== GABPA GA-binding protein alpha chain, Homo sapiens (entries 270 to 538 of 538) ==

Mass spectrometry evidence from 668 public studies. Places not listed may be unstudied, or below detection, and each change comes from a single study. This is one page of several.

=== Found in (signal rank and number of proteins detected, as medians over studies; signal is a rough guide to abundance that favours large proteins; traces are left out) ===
  HUVEC: rank 3300 of 7500 (4 studies, 2500 to 3800)
  pelvis: rank 2800 of 5400 (1 study)
  HSB-2 cells: rank 2200 of 3300 (1 study)
  aortic endothelial cells: rank 3500 of 8600 (1 study)
  HUVEC-CS cells: rank 3000 of 5900 (1 study)
  Merkel cell carcinoma xenograft tumor (Homo sapiens with Mus musculus): rank 4000 of 11000 (1 study)
  Huh7 cells: rank 3300 of 7600 (7 studies, 2500 to 5100)
  iPSC-derived cardiomyocyte differentiation culture: rank 2500 of 4400 (1 study)
  Caco-2 cells: rank 3200 of 7100 (2 studies, 2500 to 4000)
  U-87 MG cells: rank 3400 of 7900 (2 studies, 3100 to 3700)
  umbilical vein endothelial cells: rank 3000 of 5900 (3 studies, 770 to 3800)
  prostate cancer organoids: rank 3300 of 7100 (1 study)
  SUM159PT cells: rank 3100 of 6400 (3 studies, 1200 to 4500)
  SiHa cells (Homo sapiens with Human papillomavirus type 16): rank 2400 of 3900 (1 study)
  Burkitt lymphoma tumor: rank 2700 of 4900 (1 study)
  kidney: rank 3100 of 6400 (1 study)
  CaOV3 cells: rank 2800 of 5000 (1 study)
  T-REx-293 cells: rank 3300 of 7100 (2 studies, 2600 to 4000)
  ARPE-19 cells: rank 3200 of 6600 (2 studies)
  A549-hACE2 cells (Homo sapiens with Severe acute respiratory syndrome coronavirus 2): rank 3200 of 6700 (1 study)
  A549-hACE2 cells: rank 3200 of 6700 (1 study)
  SK-N-BE(2)-C cells: rank 2700 of 4700 (1 study)
  monocyte-derived mature dendritic cells (Homo sapiens with Human alphaherpesvirus 2): rank 2400 of 3800 (1 study)
  Ramos cells: rank 2900 of 5500 (4 studies, 2600 to 3300)
  OMM2.3 cells: rank 2300 of 3300 (1 study)
  HT-29 cells: rank 3600 of 8300 (4 studies, 2300 to 4700)
  KBM-7 cells: rank 3400 of 7500 (1 study)
  MDA-MB-231 cells: rank 3100 of 6000 (16 studies, middle half 2400 to 3400)
  induced neurons: rank 3500 of 7600 (3 studies, 1200 to 5300)
  iPSC-derived myoblasts: rank 3000 of 5700 (1 study)
  brain endothelial cells: rank 3700 of 8500 (1 study)
  Huh7 cells (Homo sapiens with Severe acute respiratory syndrome coronavirus 2): rank 3100 of 5900 (2 studies, 2800 to 3300)
  pericytes: rank 3200 of 6500 (1 study)
  teratoma: rank 2300 of 3400 (1 study)
  KM12SM cells: rank 3300 of 6700 (1 study)
  SK-MEL-2 cells: rank 3200 of 6600 (1 study)
  fibroblasts (Homo sapiens with human cytomegalovirus): rank 3300 of 6600 (1 study)
  Panc 10.05 cells: rank 3000 of 5500 (1 study)
  PNT1A cells: rank 2900 of 5300 (1 study)
  gastric cancer cell lines: rank 3500 of 7500 (1 study)
  22Rv1 cells: rank 3100 of 6000 (5 studies, 2200 to 3300)
  OMM2.5 cells: rank 2300 of 3400 (1 study)
  GSC456 glioblastoma stem cells: rank 3400 of 7000 (1 study)
  LNCaP cells: rank 3200 of 6400 (4 studies, 2800 to 3800)
  A-498 cells: rank 3500 of 7400 (1 study)
  A375R cells: rank 3100 of 5600 (1 study)
  Hs 578T cells: rank 3000 of 5500 (1 study)
  BT-474 cells: rank 3200 of 6100 (3 studies, 2800 to 3200)
  HPAC cells: rank 3200 of 6100 (1 study)
  iPSC-derived dopaminergic neurons: rank 3800 of 8800 (1 study)
  BT-20 cells: rank 3700 of 8100 (1 study)
  acute myeloid leukemia cells: rank 2700 of 4300 (1 study)
  cultured cancer cells: rank 3700 of 8300 (1 study)
  pancreatic cancer cells: rank 3400 of 7000 (2 studies, 2500 to 4300)
  Flp-In 293 cells: rank 3600 of 7700 (1 study)
  A431 cells: rank 3700 of 8000 (2 studies, 2600 to 4700)
  articular chondrocytes: rank 3500 of 7200 (1 study)
  lung: rank 3500 of 7300 (4 studies, 2100 to 3900)
  iPSC-derived endothelial cells: rank 3400 of 6700 (1 study)
  SNU-423 cells: rank 3400 of 6600 (1 study)
  Hep3B2.1-7 cells: rank 3400 of 6600 (1 study)
  HFFF-TERT fibroblasts (Homo sapiens with Human betaherpesvirus 5): rank 3500 of 7000 (2 studies, 3100 to 3800)
  cerebral organoids: rank 3400 of 6800 (3 studies, 3000 to 4400)
  liver endothelial cells: rank 3800 of 8400 (1 study)
  astrocytes (Homo sapiens with Human immunodeficiency virus 1 with Severe acute respiratory syndrome coronavirus 2): rank 3100 of 5600 (1 study)
  D283 Med cells: rank 4100 of 9600 (1 study)
  peripheral blood leukocytes: rank 2700 of 4100 (1 study)
  iPSC-derived microglia: rank 3400 of 6700 (2 studies, 3100 to 3800)
  Ewing sarcoma cells: rank 3600 of 7300 (1 study)
  LM3 cells: rank 3000 of 5300 (1 study)
  WaGa cells (Homo sapiens with Merkel cell polyomavirus): rank 2600 of 4000 (1 study)
  iPSC-derived cardiac cells: rank 3500 of 6800 (1 study)
  vertebra bone marrow: rank 3100 of 5400 (1 study)
  endothelial colony forming cells: rank 3800 of 8300 (1 study)
  RPE1 cells: rank 3000 of 5100 (2 studies, 2700 to 3300)
  jejunal mucosa: rank 3400 of 6400 (1 study)
  jejunal enteroids: rank 3500 of 6700 (1 study)
  fibroblasts: rank 3600 of 7000 (4 studies, 2800 to 4200)
  TIG-3 cells: rank 3500 of 6700 (1 study)
  skull: rank 3100 of 5100 (1 study)
  iPSC-derived midbrain progenitor cells: rank 3500 of 6700 (1 study)
  ERα-CALUX cells: rank 3000 of 4700 (1 study)
  lung endothelial cells: rank 4000 of 8500 (1 study)
  kidney endothelial cells: rank 4000 of 8500 (1 study)
  LNCaP AI cells: rank 3600 of 6700 (1 study)
  OVCAR-3 cells: rank 4000 of 8700 (2 studies, 3900 to 4200)
  ovarian tumor: rank 3700 of 7300 (3 studies, 3500 to 4200)
  AML blasts: rank 3300 of 5800 (2 studies, 2500 to 4100)
  DKFZ-BT66 cells: rank 3300 of 5700 (1 study)
  DKFZ-BT40 cells: rank 3300 of 5600 (1 study)
  pelvis bone marrow: rank 3200 of 5500 (1 study)
  midbrain organoids: rank 3500 of 6300 (1 study)
  HaCaT cells (Homo sapiens with Human alphaherpesvirus 1): rank 3300 of 5800 (1 study)
  pancreatic duct-like organoids: rank 3100 of 5200 (2 studies, 2700 to 3600)
  astrocytes (Homo sapiens with Severe acute respiratory syndrome coronavirus 2): rank 3300 of 5600 (1 study)
  BJ-5ta cells: rank 3500 of 6400 (1 study)
  pancreatic tumor: rank 4000 of 8200 (2 studies, 3700 to 4400)
  Panc-1 cells: rank 3600 of 6600 (5 studies, 2900 to 4200)
  A1847 cells: rank 2900 of 4400 (1 study)
  breast tumor: rank 3400 of 5800 (2 studies, 3000 to 3800)
  MUTZ-3 cells: rank 2900 of 4200 (1 study)
  HCT-15 cells: rank 3400 of 5900 (2 studies, 2500 to 4400)
  cardiac endothelial cells: rank 4100 of 8400 (1 study)
  luminal progenitor cells: rank 3500 of 5800 (1 study)
  KM12 cells: rank 3700 of 6700 (1 study)
  Caco-2 cells (Homo sapiens with Severe acute respiratory syndrome coronavirus 2): rank 3600 of 6300 (2 studies, 3200 to 4000)
  lung microvascular endothelial cells: rank 3100 of 4600 (1 study)
  HCCLM3 cells: rank 3500 of 5800 (1 study)
  BT-549 cells: rank 3800 of 7000 (3 studies, 2600 to 4100)
  143B cells: rank 3100 of 4500 (1 study)
  astrocytes: rank 3400 of 5600 (1 study)
  OV81.2 cells: rank 3900 of 7200 (1 study)
  SCaBER cells: rank 3400 of 5400 (1 study)
  SKOV3-IP1 cells: rank 3700 of 6300 (1 study)
  adrenal gland: rank 3800 of 6900 (2 studies, 3600 to 4100)
  T47D cells: rank 3500 of 5900 (3 studies, 2900 to 3800)
  testis: rank 3500 of 5700 (1 study)
  JHOC-5 cells: rank 3800 of 6900 (2 studies, 2500 to 5200)
  SW1463 cells: rank 4300 of 8600 (1 study)
  colon organoids: rank 4000 of 7500 (1 study)
  Calu-3 cells: rank 4000 of 7400 (2 studies, 4000 to 4100)
  THP-1 cells (Homo sapiens with Semliki Forest virus): rank 3300 of 4900 (1 study)
  cancer-associated fibroblasts: rank 3800 of 6700 (2 studies, 3700 to 4000)
  differentiated neural progenitor cells: rank 3600 of 5900 (1 study)
  Calu-3 cells (Homo sapiens with Severe acute respiratory syndrome coronavirus 2): rank 4000 of 7400 (3 studies, 3900 to 4500)
  SK-N-SH cells (Homo sapiens with Severe acute respiratory syndrome coronavirus 2): rank 3200 of 4600 (1 study)
  dermal lymphatic endothelial cells: rank 3200 of 4600 (1 study)
  K029A cells: rank 3800 of 6600 (1 study)
  exocrine pancreas parenchyma: rank 3600 of 5900 (1 study)
  iPSC-derived cardiomyocytes: rank 3900 of 6500 (3 studies, 2300 to 4200)
  lung tumor: rank 3900 of 6600 (3 studies, 2300 to 4300)
  pancreatic neuroendocrine neoplasm: rank 4000 of 7000 (1 study)
  HFFF2 cells (Homo sapiens with Human betaherpesvirus 5): rank 4000 of 6800 (1 study)
  colorectal adenoma: rank 3800 of 6300 (2 studies, 3600 to 4000)
  iPSC-derived astrocytes (Homo sapiens with JC polyomavirus): rank 4200 of 7600 (1 study)
  OE33 cells: rank 3600 of 5500 (1 study)
  MCF10A cells: rank 4100 of 7300 (4 studies, 3800 to 4400)
  iPSC-derived neurons: rank 4200 of 7500 (4 studies, 2500 to 5700)
  iPSC-derived midbrain dopaminergic neurons: rank 4000 of 6800 (2 studies, 3700 to 4400)
  thoracic aorta: rank 4100 of 6800 (1 study)
  blood outgrowth endothelial cells: rank 4500 of 8300 (1 study)
  jejunal enterocytes: rank 3900 of 6200 (1 study)
  exocrine pancreas: rank 3800 of 5800 (2 studies, 3000 to 4600)
  HFFF2 cells: rank 4100 of 6700 (1 study)
  fibroblasts (Homo sapiens with Murine respirovirus): rank 4300 of 7300 (1 study)
  colorectal tumor: rank 5000 of 10000 (1 study)
  transplanted colon organoids: rank 4100 of 6700 (1 study)
  dermal fibroblasts: rank 4000 of 6100 (4 studies, 1000 to 4600)
  colon cancer cells: rank 4000 of 6100 (1 study)
  EGI-1 cells: rank 3900 of 5800 (1 study)
  A549-ACE2 cells (Homo sapiens with Severe acute respiratory syndrome-related coronavirus): rank 3900 of 5700 (1 study)
  urothelial cells: rank 4500 of 7500 (1 study)
  liver sinusoidal endothelial cells: rank 4300 of 6800 (1 study)
  GP2d cells: rank 4100 of 6200 (1 study)
  microglia: rank 4400 of 7200 (1 study)
  kidney tubular epithelial cells: rank 5000 of 9200 (1 study)
  VL-17A cells: rank 4100 of 6100 (1 study)
  blastocyst: rank 4000 of 5800 (1 study)
  kidney tubulointerstitium: rank 4400 of 6800 (1 study)
  patient-derived tumoroids: rank 4300 of 6600 (1 study)
  urothelial cells (Homo sapiens with BK polyomavirus): rank 4600 of 7500 (1 study)
  enteroids: rank 4300 of 6300 (1 study)
  liver metastasis: rank 4500 of 7000 (1 study)
  cortical organoids: rank 4200 of 6100 (1 study)
  placenta barrier model: rank 4500 of 7000 (1 study)
  cardiac organoids: rank 4400 of 6600 (1 study)
  organotypic epidermis: rank 4500 of 6700 (1 study)
  metastatic pancreatic ductal adenocarcinoma tumor: rank 4600 of 7000 (1 study)
  colorectal cancer organoids: rank 4400 of 6200 (1 study)
  iPSC-derived macrophages: rank 5300 of 9100 (1 study)
  renal proximal tubular epithelial cells (Homo sapiens with BK polyomavirus): rank 4900 of 7500 (1 study)
  left ventricle: rank 4700 of 6700 (2 studies, 4300 to 5000)
  renal proximal tubular epithelial cells: rank 5100 of 7500 (1 study)
  mesenchymal stem cells: rank 5200 of 7500 (1 study)
  valve interstitial cells: rank 5200 of 7600 (1 study)
  head and neck squamous cell carcinoma tumor: rank 5800 of 9200 (1 study)
  KCNR cells: rank 5800 of 8700 (1 study)
  Mast97 cells: rank 5800 of 8700 (1 study)
  MAST109 cells: rank 6000 of 8700 (1 study)

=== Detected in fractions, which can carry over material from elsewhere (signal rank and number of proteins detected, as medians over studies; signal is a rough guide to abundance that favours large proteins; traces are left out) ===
  HEK293F cells, nucleus: rank 1200 of 5100 (1 study)
  fibroblasts, nucleus (Homo sapiens with Murine respirovirus): rank 1700 of 6600 (1 study)
  fibroblasts, nucleus: rank 1800 of 6600 (1 study)

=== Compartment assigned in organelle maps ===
  nucleus: NCI-H1568 cells, NCI-H1975 cells, NCI-H2009 cells, NCI-H727 cells, U2OS cells, SGBS preadipocytes

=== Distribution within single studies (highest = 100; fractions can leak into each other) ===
  Kupffer cells 100, liver sinusoidal endothelial cells 21, hepatic stellate cells 6
  RS4;11 cells 100, KG-1a cells 88, UT-7 cells 82, THP-1 cells 80, down to HL-60 cells 43
  RPMI-7951 cells 100, A375 cells 87, SH-4 cells 72, SK-MEL-1 cells 68, down to SK-MEL-3 cells 40
  Jurkat cells 100, LPS141 cells 83, SK-MEL-147 cells 81, K562 cells 78, down to NCI-H2030 cells 47
  AsPC-1 cells 100, SW1990 cells 95, MIA PaCa-2 cells 81, Panc 10.05 cells 74, down to PANC-1 cells 48

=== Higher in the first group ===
  primary human brain astrocytes cultured from healthy cortical tissue; HIV-1 and SARS-CoV-2 co-infection vs mock: 1.3× (n=3)
  crude chromatin fraction of human HEK293 cells; heat shock vs control: 4.6× (n=3)
  crude chromatin fraction of human HEK293 cells; heat shock followed by recovery vs control: 3.6× (n=3)
  H9 human embryonic stem cells differentiating into induced neurons by NGN2 induction; day 4 vs day 0 of neuronal differentiation: 1.4× (n=2)
  H9 human embryonic stem cells differentiating into induced neurons by NGN2 induction; day 6 vs day 0 of neuronal differentiation: 1.4× (n=2)
  H9 human embryonic stem cells differentiating into induced neurons by NGN2 induction; day 8 vs day 0 of neuronal differentiation: 1.3× (n=2)
  human induced pluripotent stem cells 201B7 vs human dermal fibroblasts HDF1388 in culture; iPSC 201B7 vs parental dermal fibroblasts: 2× (n=3)
  human NGN3-inducible iPSC-derived neurons (NGN3m line) differentiated in culture; day 1 vs day 0 of doxycycline-induced NGN3 differentiation: 1.6× (n=3)
  human NGN3-inducible iPSC-derived neurons (NGN3m line) differentiated in culture; day 3 vs day 0 of doxycycline-induced NGN3 differentiation: 1.9× (n=3)
  human iPSC-derived (KOLF2.1J) neurons differentiated for 21 days; HSV-1 (MOI 1, 5 days) vs mock infection: 1.5× (n=3)
  human K029A melanoma cells; chronic BRAF-inhibitor resistant vs parental, both DMSO-treated: 1.7× (n=3)
  liver tissue from patients with hepatocellular carcinoma; hepatocellular carcinoma tumor vs adjacent non-tumor tissue: 2.2× (n=124)
  primary human myotubes differentiated in culture from skeletal muscle myoblasts in serum-free medium; day 10 vs day 1 of differentiation, with IGF1: 1.8× (n=4)
  primary proximal tubular epithelial cells cultured from human kidney; hypoxia (1% O2, 24 h) vs normoxia (20% O2, 24 h): 1.3× (n=3)

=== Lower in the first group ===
  human 1BR3-hTERT immortalized fibroblasts; 6 Gy irradiation (48 h) vs untreated, in PBRM1 knockout cells: 1.3× (n=2)
  human A549 lung adenocarcinoma cells; bleomycin (60 ug/mL, 72 h) vs DMSO control: 1.7× (n=5)
  primary B cells isolated from human peripheral blood and cultured; EBV infection (2 days) vs uninfected: 1.4× (n=3)
  primary B cells isolated from human peripheral blood and cultured; EBV infection (4 days) vs uninfected: 2.3× (n=3)
  primary B cells isolated from human peripheral blood and cultured; EBV infection (7 days) vs uninfected: 2.3× (n=3)
  primary B cells isolated from human peripheral blood and cultured; EBV infection (14 days) vs uninfected: 2.4× (n=3)
  primary B cells isolated from human peripheral blood and cultured; EBV infection (28 days) vs uninfected: 2.5× (n=3)
  primary chronic lymphocytic leukemia B cells from peripheral blood of patients, cultured ex vivo; 96 h after BCR stimulation vs before stimulation: 1.9× (n=6)
  human cultured cell line; 17-AAG vs DMSO, in wild-type cells: 1.8× (n=3)
  human HCT116 colorectal cancer cells; CSC-enriched spheroids in serum-free 3D culture vs adherent parental cells in serum-containing medium: 2.9× (n=3)
  CD34-positive hematopoietic stem cells from mobilized peripheral blood of healthy donors, expanded in vitro; 14 days on 3D PDMS scaffolds vs day 0: 1.6× (n=4)
  human hTERT RPE-1 retinal pigment epithelial cells; ionizing radiation-induced senescence vs proliferating cells: 2.5× (n=4)
  proliferative early-passage human IMR90 lung fibroblasts; Inflachromene (5 days) vs untreated: 1.9× (n=3)
  induced hepatocytes differentiated from human iPSCs in culture vs human induced pluripotent stem cells; induced hepatocytes vs iPSCs, both control: quantified only in iPSC control (n=5)
  human hiPSC-derived Ngn2-induced neurons vs human hiPSCs; Ngn2-induced neurons (18 days) vs hiPSCs: 2.3× (n=2)
  human H9 embryonic stem cell-derived induced neurons at day 20 of differentiation; ATG12 knockout vs wild type: 1.4× (n=4)
  human iPSC-derived cells carrying doxycycline-inducible NGN2, cultured feeder-free; day 7 of neuronal induction vs undifferentiated iPSCs: 2× (n=3)
  human iPSC-derived cells carrying doxycycline-inducible NGN2, cultured feeder-free; day 14 of neuronal induction vs undifferentiated iPSCs: 2.2× (n=3)
  human iPSC-derived cardiomyocytes; day 60 vs day 5 of maturation, wild type: quantified only in WT day 5 (n=3)
  human iPSC-derived cardiomyocytes; day 60 vs day 5 of maturation, cTnC D65A mutant: quantified only in D65A day 5 (n=3)
  human KOLF2.1J iPSCs differentiated into neurons in culture; day 7 of neuronal differentiation vs undifferentiated iPSCs: 1.9× (n=5)
  human KOLF2.1J iPSCs differentiated into neurons in culture; day 10 of neuronal differentiation vs undifferentiated iPSCs: 2.5× (n=5)
  human KOLF2.1J iPSCs differentiated into neurons in culture; day 14 of neuronal differentiation vs undifferentiated iPSCs: 4.1× (n=5)
  human KOLF2.1J iPSCs differentiated into neurons in culture; day 21 of neuronal differentiation vs undifferentiated iPSCs: 3.6× (n=5)
  human KOLF2.1J iPSCs differentiated into neurons in culture; day 28 of neuronal differentiation vs undifferentiated iPSCs: 2.8× (n=5)
  human NGN3-inducible iPSC-derived neurons (NGN3m line) differentiated in culture; day 5 vs day 3 of doxycycline-induced NGN3 differentiation: 2.7× (n=3)
  human Ff-I01 iPSCs differentiated into hepatocyte-like cells in 2D culture; day 7 of differentiation vs day 0 iPSCs: 1.5× (n=3)
  human Ff-I01 iPSCs differentiated into hepatocyte-like cells in 2D culture; day 9 of differentiation vs day 0 iPSCs: 2× (n=3)
  human Ff-I01 iPSCs differentiated into hepatocyte-like cells in 2D culture; day 11 of differentiation vs day 0 iPSCs: 2.2× (n=3)
  human Ff-I01 iPSCs differentiated into hepatocyte-like cells in 2D culture; day 13 of differentiation vs day 0 iPSCs: 3.1× (n=3); this study has 2 more such comparisons
  immortalized human KM155C25 skeletal muscle satellite cells; differentiation day 3 (72 h) vs proliferating myoblasts (day -1): 1.3× (n=3)
  immortalized human KM155C25 skeletal muscle satellite cells; differentiation day 4 (96 h) vs proliferating myoblasts (day -1): 1.4× (n=3)
  human LNCaP cells grown in charcoal-stripped serum medium; 10 nM R1881 vs ethanol vehicle: 1.5× (n=3)
  human LUHMES cells differentiated towards neurons in culture; day 15 of differentiation vs day 0, wild type: 1.5× (n=3)
  human MDA-MB-231 breast cancer cells; palbociclib (7 days) vs DMSO, in serum-containing medium: 1.5× (n=2)
  human MDA-MB-231 breast cancer cells; palbociclib (7 days) vs DMSO, serum-free medium for the last 24 h: 1.6× (n=3)
  human MO3.13 oligodendroglial cell line; PMA vs untreated: 1.5× (n=3)
  patient-derived glioblastoma cell lines grown as neurospheres; CHI3L1 overexpression vs empty vector: 1.5× (n=5)
  human ReNcell neural stem cells differentiated into neurons; day 8 vs day 0 of neuronal induction, 2D culture: 1.5× (n=2)
  human ReNcell neural stem cells differentiated into neurons; day 18 vs day 0 of neuronal induction, 2D culture: 1.6× (n=2)
  full-thickness skin biopsies from leg wounds of healthy older adults; 2 days after wounding vs 1 day after wounding: 1.3× (n=14)
  full-thickness skin biopsies from leg wounds of healthy older adults; 7 days after wounding vs 1 day after wounding: 1.3× (n=14)
  human THP-1 cells; Semliki Forest virus infection vs mock: 1.9× (n=4)
  PMA-differentiated human THP-1 macrophages vs human THP-1 cells; PMA-differentiated M0 macrophages vs undifferentiated THP-1 monocytes: 1.8× (n=3)

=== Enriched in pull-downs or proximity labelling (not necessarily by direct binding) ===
  streptavidin BioID pull-downs from human HEK293 T-REx Flp-In cells; BirA*-FTO pull-down vs NLS-BirA*: 2× (n=4)
  biotinylated DNA pull-downs from nuclear extracts of human glioblastoma stem cells; IQGAP3 promoter region 1 DNA pull-down vs control pull-down: quantified only in promoter region 1 (n=2)
  biotinylated DNA pull-downs from nuclear extracts of human glioblastoma stem cells; IQGAP3 promoter region 2 DNA pull-down vs control pull-down: quantified only in promoter region 2 (n=2)
  streptavidin pull-downs from human HEK293 cells; EHMT2-BirA*Flag pull-down vs BirA*Flag alone: 4.3× (n=3)
  anti-GFP chromatin pull-downs from human HEK293T cells with doxycycline-induced GFP-tagged protein; ZBTB11-GFP pull-down vs GFP alone: quantified only in ZBTB11-GFP (n=2)
  streptavidin pull-downs from human HEK293T (Flp-In T-REx 293) cells with tetracycline-induced expression of the biotin ligase BirA*, grown with biotin; PSMA4-BirA* pull-down vs BirA* alone: 3.2× (n=4)
  streptavidin pull-downs of biotinylated proteins from human HEK293T cells expressing miniTurbo fusions; ZNF746 miniTurbo pull-down (DMSO) vs NLS-miniTurbo control: quantified only in ZNF746 DMSO (n=3)
  BioID2 streptavidin pull-downs from human HEK293T cells; BioID2-LRRK2 pull-down vs BioID2 tag alone: 6.9× (n=9)
  anti-FLAG pull-downs from human HEK293T cells; FLAG-USP19 pull-down vs FLAG-MXRA8 pull-down: 2.3× (n=4)
  streptavidin pull-downs of biotinylated proteins from human MRC-5/hTERT lung fibroblasts expressing TurboID fusions; IRF9-TurboID vs TurboID-GFP, both with IFN-α2 for 120 min: quantified only in IRF9 120 min (n=3)
  neutravidin pull-downs of biotinylated proteins from human NB4 cells expressing BirA ligase; C/EBPα p42-BirA vs BirA alone: 9.3× (n=8)
  neutravidin pull-downs of biotinylated proteins from human NB4 cells expressing BirA ligase; C/EBPα p30-BirA vs BirA alone: 6.9× (n=4)

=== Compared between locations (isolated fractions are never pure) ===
  Homo sapiens; primary adipocytes vs stromal vascular fraction: 3.8× lower (n=7)
  Homo sapiens HEK293F cells; nuclear fraction vs cytoplasmic fraction: 2.8× higher (n=4)
  Homo sapiens; whole adipose tissue vs stromal vascular fraction: 1.7× lower (n=7)

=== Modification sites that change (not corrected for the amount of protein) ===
  S303 phosphorylation (Q06546): human A549 cells; HBSS starvation (1 h) vs fed DMEM: 5.6× higher (n=6)
  S303 phosphorylation (Q06546): human BL-2 Burkitt lymphoma cells; 30 min anti-IgM stimulation vs unstimulated, both with DMSO solvent: 3.1× higher (n=2)
  S303 phosphorylation (Q06546): human D425 medulloblastoma cells; bFGF (50 ng/ml, 5 min) vs PBS, both with Prostetin pretreatment: 1.3× higher (n=3)
  S303 phosphorylation (Q06546): human HCT116 cells; Salmonella infection (30 min) vs uninfected: 7.8× higher (n=3)
  S303 phosphorylation (Q06546): human HCT116 cells; Salmonella infection (2 h) vs uninfected: 2.8× higher (n=3)
  S303 phosphorylation (Q06546): human HCT116 cells; Salmonella infection for 2 h vs 30 min: 2.8× lower (n=3)
  S303 phosphorylation (Q06546): human PANC-1 pancreatic carcinoma cells; vvDD-IL2 vaccinia virus infection vs mock: 1.9× higher (n=4)
  S303 phosphorylation (Q06546): human SU-DHL-4 cells; additional 10% serum (10 min) vs untreated: 4.5× higher (n=4)